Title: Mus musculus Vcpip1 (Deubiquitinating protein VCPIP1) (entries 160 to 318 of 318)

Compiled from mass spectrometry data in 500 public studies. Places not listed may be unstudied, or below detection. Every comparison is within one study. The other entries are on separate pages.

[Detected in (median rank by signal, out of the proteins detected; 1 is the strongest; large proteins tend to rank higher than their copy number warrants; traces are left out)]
  ovary — no. 3000 of 6900 (2 studies, 2900 to 3200)
  spinal cord stem cell cultures — no. 2600 of 4900 (1 study)
  leukemia stem cells — no. 2900 of 6100 (2 studies, 2500 to 3200)
  AML12 cells — no. 2800 of 5800 (2 studies, 2100 to 3500)
  reprogrammed hepatocytes — no. 2300 of 3800 (1 study)
  alveolar macrophages — no. 2400 of 4000 (1 study)
  hippocampal CA pyramidal cell layer — no. 2300 of 3800 (1 study)
  C2C12 cells — no. 2900 of 6100 (2 studies, 2700 to 3100)
  primary hepatocytes — no. 2600 of 4900 (2 studies, 2200 to 3000)
  left ventricle — no. 2600 of 4900 (1 study)
  mIMCD-3 cells — no. 2700 of 5100 (2 studies, 2500 to 2900)
  kidney glomerulus — no. 3500 of 8800 (1 study)
  cultured microglia — no. 3200 of 7000 (1 study)
  right ventricle — no. 2700 of 5100 (1 study)
  subcutaneous white adipose tissue — no. 3200 of 7100 (2 studies, 2100 to 4300)
  skin fibroblasts — no. 2800 of 5400 (1 study)
  muscle — no. 2300 of 3500 (1 study)
  macrophages — no. 2900 of 5500 (2 studies)
  neuroblastoma tumor — no. 3600 of 8200 (2 studies, 3000 to 4100)
  gonadal white adipocytes — no. 3400 of 7600 (1 study)
  embryonic stem cells — no. 2900 of 5500 (18 studies, middle half 2500 to 3200)
  KP-1 cells — no. 2400 of 3600 (1 study)
  quadriceps muscle — no. 2700 of 4700 (2 studies, 2400 to 3100)
  marginal zone B cells — no. 2800 of 4900 (1 study)
  splenic marginal zone B cells — no. 2800 of 4900 (1 study)
  heart left ventricle — no. 2900 of 5100 (1 study)
  peritoneal macrophages — no. 3300 of 6800 (1 study)
  kidney — no. 3100 of 6000 (11 studies, middle half 2700 to 3900)
  diaphragm — no. 3200 of 6100 (1 study)
  epididymal white adipose tissue — no. 3200 of 6200 (3 studies, 2500 to 4400)
  pancreatic cancer cells — no. 3500 of 7100 (1 study)
  T-cell blasts — no. 2700 of 4100 (1 study)
  blood myeloid cells — no. 3300 of 6000 (1 study)
  right atrium — no. 3100 of 5500 (2 studies, 2700 to 3500)
  colon epithelium (Mus musculus with Citrobacter rodentium) — no. 3400 of 6300 (1 study)
  lung — no. 3500 of 6600 (11 studies, middle half 2800 to 3800)
  MEF cells — no. 3100 of 5100 (1 study)
  left atrium — no. 3100 of 5300 (2 studies, 2700 to 3500)
  hematopoietic progenitor cells — no. 3500 of 6600 (1 study)
  colon — no. 3900 of 8200 (4 studies, 1700 to 4900)
  splenic red pulp macrophages — no. 3500 of 6400 (1 study)
  adipose tissue — no. 3600 of 6500 (1 study)
  pancreatic cancer organoids — no. 3200 of 5100 (1 study)
  calvaria — no. 3000 of 4600 (1 study)
  primary myoblasts — no. 3500 of 6000 (1 study)
  ileum — no. 3500 of 6100 (1 study)
  peritoneal exudate cells — no. 3100 of 4700 (1 study)
  gastruloids — no. 3300 of 5000 (1 study)
  intestinal epithelial cells — no. 3900 of 7300 (1 study)
  tenocytes — no. 3700 of 6200 (1 study)
  lung tumor — no. 3500 of 5500 (1 study)
  pancreatic epithelial cells — no. 3400 of 5400 (1 study)
  intestinal organoids — no. 3400 of 5300 (2 studies, 2800 to 4100)
  microglia — no. 3800 of 6300 (7 studies, 2900 to 5400)
  γδT17 cells — no. 3800 of 6100 (1 study)
  stomach — no. 4300 of 7700 (3 studies, 2300 to 4700)
  distal colon — no. 3800 of 6000 (1 study)
  subcutaneous adipose tissue — no. 4600 of 8700 (1 study)
  paw skin — no. 4100 of 6900 (2 studies, 3700 to 4500)
  glomerulus — no. 3900 of 6300 (3 studies, 3100 to 5300)
  proximal colon — no. 3800 of 5900 (1 study)
  visceral adipose tissue — no. 4600 of 8700 (1 study)
  brown adipose tissue — no. 4200 of 6600 (2 studies, 3000 to 5300)
  thoracic aorta — no. 4700 of 7900 (1 study)
  kidney tubules — no. 4600 of 6600 (1 study)

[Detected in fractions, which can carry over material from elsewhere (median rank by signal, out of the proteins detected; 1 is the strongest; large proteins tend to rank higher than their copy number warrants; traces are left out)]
  cerebral cortex, synaptoneurosomes — no. 680 of 8600 (1 study)
  cerebral cortex, cytosol — no. 730 of 8200 (1 study)
  hippocampus, cytosol — no. 750 of 7800 (1 study)
  E0771 LM2 cells, plasma membrane — no. 520 of 3300 (1 study)
  inferior colliculus, synaptosome-enriched P2 fraction — no. 620 of 4700 (1 study)
  brain and spinal cord, myelin — no. 640 of 4400 (1 study)
  cerebral cortex, synaptosomes — no. 1100 of 8100 (1 study)
  brain, pericentric heterochromatin — no. 790 of 2800 (1 study)
  spinal cord, insoluble fraction — no. 1000 of 3800 (1 study)
  liver, post-nuclear supernatant — no. 1000 of 3800 (1 study)
  hippocampus, synaptosomes — no. 1400 of 6400 (2 studies)
  brain, membranes — no. 1200 of 4600 (1 study)
  bone marrow, cytoplasm — no. 1700 of 7300 (1 study)

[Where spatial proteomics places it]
  cytoplasm — liver

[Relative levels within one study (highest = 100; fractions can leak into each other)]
  spleen 100, thymus 75, lung 27
  late 2-cell embryo 100, 4-cell embryo 97, MII oocytes 90, late 1-cell embryo 86, down to blastocyst 47
  BV-2 cells 100, cultured microglia 80, microglia 42
  brain 100, liver 53, kidney 39
  brain 100, spleen 57, bone marrow 56, lung 44, down to skeletal muscle 24
  sciatic nerve 100, dorsal spinal cord 88, dorsal root ganglion 82, paw skin 16
  fractions of neural stem cells: cytosol 100, whole 76, nucleus 20

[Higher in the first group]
  Beng50 vs untreated, wild-type cells — cultured mouse cells with wild-type ZNG1 — 1.9-fold (n=4)
  ethanol vs untreated, in wild-type cells — mouse kidney medullary (KM) cells — 2.5-fold (n=3)
  hepatocyte-specific Atg7 knockout vs control — cytoplasmic fraction of livers from 3-month-old C57BL/6 mice — 1.9-fold
  hepatocyte Atg7 knockout with p62 S351A vs control — cytoplasmic fraction of livers from 3-month-old C57BL/6 mice — 1.7-fold
  Neisseria OMVs (50 µg/mL, 24 h) vs PBS — mouse macrophages in culture — 2-fold (n=3)
  LPS (100 ng/ml, 24 h) vs untrained — macrophages differentiated in culture from mouse Hoxb8 progenitors with M-CSF — 1.6-fold (n=4)
  poly(I:C) (10 µg/ml, 24 h) vs untrained — macrophages differentiated in culture from mouse Hoxb8 progenitors with M-CSF — 2.1-fold (n=4)
  early pachytene vs zygotene spermatocytes — sorted male germ cells from mouse testis — 1.7-fold (n=3)

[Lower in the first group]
  CYLD-deficient vs wild-type, day 4 of reprogramming — mouse embryonic fibroblasts and early iPSC colonies during reprogramming with Yamanaka factors — 1.6-fold (n=3)
  CHIR99021 only (PD0325901 withdrawn) for 3 days vs 2iL — mouse E14Tg2a embryonic stem cells — quantified only in 2iL control (n=3)
  48 h vs 0 h — mouse embryonic stem cell-derived gastruloids — 1.6-fold (n=3)
  p62 T352A knock-in vs p62 wild type, both with hepatocyte Atg7 knockout — cytoplasmic fraction of livers from 3-month-old C57BL/6 mice — 1.8-fold
  Ddx41 KI/KI knock-in vs wild type — retina of mice — 2.1-fold (n=3)

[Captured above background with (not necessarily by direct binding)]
  astrocyte TurboID pull-down vs tdTomato control pull-down, both PBS-injected — streptavidin pull-downs of biotinylated proteins from cortex of adult mice with astrocyte-specific AAV expression — 2.5-fold (n=3)
  anti-EZH2 pull-down vs IgG control — immunoprecipitates from the cytoplasmic fraction of mouse B16 melanoma cells — quantified only in EZH2 IP (n=3)
  PSD95 turboID vs no turboID — streptavidin pull-downs of biotinylated proteins from mouse cortical neurons — 2.4-fold (n=2)
  microcystin-LR beads vs empty beads, double knockout cells — microcystin-LR bead pull-downs from mouse embryonic fibroblasts — 2.1-fold (n=3)
  BIN1 isoform 1-TurboID vs cytosolic TurboID proximity labeling — streptavidin pull-downs of TurboID-biotinylated proteins from hippocampus-cortex of adult C57BL/6J mice expressing TurboID in neurons after 5 days of biotin in drinking water — 2-fold (n=9)
  R3 peptide pull-down vs A3 control peptide pull-down — pull-downs with biotinylated peptides from sciatic nerve axoplasm of mice — quantified only in R3 peptide (n=3)
  R4 peptide pull-down vs N4 control peptide pull-down — pull-downs with biotinylated peptides from sciatic nerve axoplasm of mice — quantified only in R4 peptide (n=3)
  PSD-targeted TurboID vs no TurboID — streptavidin pull-downs from somatosensory cortex of Tlx3-Cre mice (layer 5 IT neurons) — quantified only in Tlx3 PSD (n=2)

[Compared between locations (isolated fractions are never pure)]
  isolated brain endothelial cells vs full brain tissue — Mus musculus — 4.6-fold lower (n=4)
  kidney vs brain — Mus musculus — 2.6-fold lower (n=2)
  kidney vs liver, ZT4 — Mus musculus nuclear extract — 2-fold lower (n=3)
  kidney vs liver, ZT7 — Mus musculus nuclear extract — 2-fold lower (n=3)
  kidney vs liver, ZT10 — Mus musculus nuclear extract — 1.6-fold lower (n=3)
  liver vs brain — Mus musculus — 1.9-fold lower (n=2)
  lung vs liver, ZT7 — Mus musculus nuclear extract — 1.9-fold lower (n=3)
  lung vs liver, ZT10 — Mus musculus nuclear extract — 1.8-fold lower (n=3)
  nucleus vs whole cell input — mouse neural stem cells — 3.7-fold lower (n=4)
  nucleus vs cytosol — mouse neural stem cells — 5-fold lower (n=4)

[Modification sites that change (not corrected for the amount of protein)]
  S1000 phosphorylation (Q96JH7): 4OHT induction of cRAF-ErT2 (2 h) vs non-induced, both with DMSO — Erk1-knockout, Erk2-null mouse embryonic stem cells expressing analogue-sensitive Erk2 Q103A and inducible cRAF-ErT2 — 2-fold lower (n=3)
  S1000 phosphorylation (Q96JH7): 1-NM-PP1 vs DMSO pretreatment, both with 4OHT induction — Erk1-knockout, Erk2-null mouse embryonic stem cells expressing analogue-sensitive Erk2 Q103A and inducible cRAF-ErT2 — 1.8-fold higher (n=3)
  S1196 phosphorylation (Q8CDG3): 32 °C vs 37 °C, both in 350 mOsm/l medium — quiescent primary lung fibroblasts from mice, grown to confluence in culture — 1.3-fold lower (n=2)
  S1196 phosphorylation (Q8CDG3): Fgfr2 lacking exon 18 overexpression vs GFP — mouse NMuMG mammary epithelial cells stably expressing the indicated construct — 1.6-fold higher (n=4)
  S746 phosphorylation (Q8CDG3): JAK2 V617F vs wild-type JAK2, both untreated — mouse Ba/F3 pro-B cells expressing JAK2 — 1.6-fold lower (n=4)
  S746 phosphorylation (Q8CDG3): Ybx1 shRNA knockdown vs non-targeting shRNA — mouse Ba/F3 pro-B cells expressing JAK2 V617F — 1.5-fold lower (n=4)
  S747 phosphorylation (Q96JH7): 4OHT induction of cRAF-ErT2 (2 h) vs non-induced, both with DMSO — Erk1-knockout, Erk2-null mouse embryonic stem cells expressing analogue-sensitive Erk2 Q103A and inducible cRAF-ErT2 — 1.7-fold lower (n=3)
  S756 phosphorylation (Q8CDG3): BCNU and auranofin (2 h) vs untreated, both stimulated with insulin — 3T3-L1 adipocytes differentiated in culture from fibroblasts — 1.8-fold higher (n=4)
  S756 phosphorylation (Q8CDG3): insulin stimulation vs no insulin, both untreated — 3T3-L1 adipocytes differentiated in culture from fibroblasts — 2-fold higher (n=4)
  S756 phosphorylation (Q8CDG3): quizartinib (24 h) vs untreated — mouse Ba/F3 cells expressing FLT3-ITD with the insertion in the juxtamembrane domain — 1.7-fold lower (n=4)
  S756 phosphorylation (Q8CDG3): 6 h of epiblast-like cell induction vs untreated — mouse embryonic stem cells (E14TG2a) differentiated towards epiblast-like cells — 6.3-fold higher (n=4)
  S756 phosphorylation (Q8CDG3): 24 h of epiblast-like cell induction vs untreated — mouse embryonic stem cells (E14TG2a) differentiated towards epiblast-like cells — 7.1-fold higher (n=4)
  S756 phosphorylation (Q8CDG3): 72 h of epiblast-like cell induction vs untreated — mouse embryonic stem cells (E14TG2a) differentiated towards epiblast-like cells — 2.6-fold higher (n=4)
  S767 phosphorylation (Q8CDG3): JAK2 V617F vs wild-type JAK2, both untreated — mouse Ba/F3 pro-B cells expressing JAK2 — 1.7-fold lower (n=4)
  S767 phosphorylation (Q8CDG3): quizartinib (24 h) vs untreated — mouse Ba/F3 cells expressing FLT3-ITD with the insertion in the juxtamembrane domain — 1.6-fold higher (n=4)
  S767 phosphorylation (Q8CDG3): long-acting glucagon analogue vs vehicle, chow diet — liver of mice — 2-fold lower (n=4)
  S767 phosphorylation (Q8CDG3): day 3 vs day 1 after plating, Erk1 R84H — mouse NIH3T3 cell clones stably expressing human Erk1 — 2.1-fold lower (n=3)
  S993 phosphorylation (Q8CDG3): LY2090314 (100 nM, 20 min) vs DMSO — mouse 3T3-L1 adipocytes differentiated in culture — 5.8-fold lower (n=4)
  S993 phosphorylation (Q8CDG3): insulin (100 nM, 10 min) vs no insulin, in control cells — mouse 3T3-L1 adipocytes differentiated in culture — 1.5-fold lower (n=6)
  S993 phosphorylation (Q8CDG3): insulin (100 nM, 10 min) vs no insulin, in MPQ-treated cells — mouse 3T3-L1 adipocytes differentiated in culture — 1.6-fold lower (n=4)
  S993 phosphorylation (Q8CDG3): dexamethasone vs untreated, both unstimulated — mouse 3T3-L1 adipocytes differentiated in culture — 1.7-fold lower (n=4)
  S993 phosphorylation (Q8CDG3): 72 h of epiblast-like cell induction vs untreated — mouse embryonic stem cells (E14TG2a) differentiated towards epiblast-like cells — 4.6-fold higher (n=4)
  S993 phosphorylation (Q8CDG3): long-acting glucagon analogue vs vehicle, chow diet — liver of mice — 1.6-fold lower (n=4)
  S993 and/or S997 phosphorylation (Q8CDG3): hepatocyte Lkb1 knockout vs wild type, fasted — liver of adult male fasted mice with inducible hepatocyte-specific Lkb1 deletion or Cre-negative Lkb1 flox littermate controls — quantified only in WT fasted (n=4)
  S994 phosphorylation (Q96JH7): 4OHT induction of cRAF-ErT2 (2 h) vs non-induced, both with DMSO — Erk1-knockout, Erk2-null mouse embryonic stem cells expressing analogue-sensitive Erk2 Q103A and inducible cRAF-ErT2 — 2-fold lower (n=3)
  S994 phosphorylation (Q96JH7): 1-NM-PP1 vs DMSO pretreatment, both with 4OHT induction — Erk1-knockout, Erk2-null mouse embryonic stem cells expressing analogue-sensitive Erk2 Q103A and inducible cRAF-ErT2 — 1.8-fold higher (n=3)
  S996 phosphorylation (Q8CDG3): dexamethasone vs untreated, both insulin-stimulated — mouse 3T3-L1 adipocytes differentiated in culture — 1.6-fold lower (n=4)
  S996 phosphorylation (Q8CDG3): 6 h of epiblast-like cell induction vs untreated — mouse embryonic stem cells (E14TG2a) differentiated towards epiblast-like cells — 4-fold higher (n=4)
  S996 phosphorylation (Q8CDG3): 24 h of epiblast-like cell induction vs untreated — mouse embryonic stem cells (E14TG2a) differentiated towards epiblast-like cells — 4.1-fold higher (n=4)
  S996 phosphorylation (Q8CDG3): 72 h of epiblast-like cell induction vs untreated — mouse embryonic stem cells (E14TG2a) differentiated towards epiblast-like cells — 4.7-fold higher (n=4)
  S997 phosphorylation (Q8CDG3): insulin (100 nM, 10 min) vs no insulin, in control cells — mouse 3T3-L1 adipocytes differentiated in culture — 1.5-fold lower (n=6)
  S997 phosphorylation (Q8CDG3): dexamethasone vs untreated, both unstimulated — mouse 3T3-L1 adipocytes differentiated in culture — 1.7-fold lower (n=4)
  S997 phosphorylation (Q8CDG3): 6 h of epiblast-like cell induction vs untreated — mouse embryonic stem cells (E14TG2a) differentiated towards epiblast-like cells — 2.9-fold higher (n=4)
  S997 phosphorylation (Q8CDG3): 24 h of epiblast-like cell induction vs untreated — mouse embryonic stem cells (E14TG2a) differentiated towards epiblast-like cells — 2.8-fold higher (n=4)
  S997 phosphorylation (Q8CDG3): 72 h of epiblast-like cell induction vs untreated — mouse embryonic stem cells (E14TG2a) differentiated towards epiblast-like cells — 3.2-fold higher (n=4)
  S997 phosphorylation (Q8CDG3): 32 °C vs 37 °C, both in 350 mOsm/l medium — quiescent primary lung fibroblasts from mice, grown to confluence in culture — 1.4-fold higher (n=2)
  S997 phosphorylation (Q8CDG3): day 3 vs day 1 after plating, Erk1 R84H — mouse NIH3T3 cell clones stably expressing human Erk1 — 2-fold higher (n=3)
  S998 phosphorylation (Q96JH7): 4OHT induction of cRAF-ErT2 (2 h) vs non-induced, both with DMSO — Erk1-knockout, Erk2-null mouse embryonic stem cells expressing analogue-sensitive Erk2 Q103A and inducible cRAF-ErT2 — 2-fold lower (n=3)
  S998 phosphorylation (Q96JH7): 1-NM-PP1 vs DMSO pretreatment, both with 4OHT induction — Erk1-knockout, Erk2-null mouse embryonic stem cells expressing analogue-sensitive Erk2 Q103A and inducible cRAF-ErT2 — 1.7-fold higher (n=3)
  T760 phosphorylation (Q8CDG3): Ybx1 shRNA knockdown vs non-targeting shRNA — mouse Ba/F3 pro-B cells expressing JAK2 V617F — 2-fold higher (n=4)
  T760 phosphorylation (Q8CDG3): quizartinib (24 h) vs untreated — mouse Ba/F3 cells expressing FLT3-ITD with the insertion in the juxtamembrane domain — 2-fold lower (n=4)
  T760 phosphorylation (Q8CDG3): high KCl (56 mM, 5 min) vs low KCl (5.6 mM, 5 min) — cultured hippocampal neurons from mouse embryos (DIV21) — 1.6-fold lower (n=4)